# ATP1A2 (Sodium/potassium-transporting ATPase subunit alpha) in Cavia porcellus [A0A286XUZ1]

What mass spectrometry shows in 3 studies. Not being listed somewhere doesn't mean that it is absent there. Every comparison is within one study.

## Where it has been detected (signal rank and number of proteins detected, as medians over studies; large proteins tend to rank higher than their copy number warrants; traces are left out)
  cochlea [rank 300 of 1300 (1 study)]
  sclera [rank 1800 of 6100 (1 study)]
  choroid [rank 2700 of 6700 (1 study)]
  retina [rank 3000 of 6600 (1 study)]

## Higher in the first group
  left ventricle free wall of guinea pig hearts | aortic constriction plus isoproterenol heart failure vs sham control | 2.5x (n=4)